BX7 (TRIBOA-glucoside O-methyltransferase BX7) in Zea mays

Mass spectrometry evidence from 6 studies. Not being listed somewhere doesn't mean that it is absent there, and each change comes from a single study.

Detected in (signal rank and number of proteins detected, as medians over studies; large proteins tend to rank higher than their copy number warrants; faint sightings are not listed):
leaf	#69 of 1500 (1 study)
root	#120 of 1000 (3 studies, 110 to 560)
root (Zea mays with Herbaspirillum seropedicae)	#190 of 1000 (1 study)

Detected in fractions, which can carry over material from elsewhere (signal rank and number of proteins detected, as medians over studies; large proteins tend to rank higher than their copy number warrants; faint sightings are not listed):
leaf, depleted of abundant proteins	#540 of 2100 (1 study)

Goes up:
callus induced from immature embryo (one month) vs immature embryo, in callus induced in culture from immature zygotic embryos of maize Tuxpeño VS-535 vs immature zygotic embryos of maize Tuxpeño VS-535: quantified only in Callus from immature (n=3)
PEG osmotic stress vs control in tolerant line, in leaves of popcorn maize seedlings of the osmotic-tolerant inbred line 1824-2: 1.5× (n=3)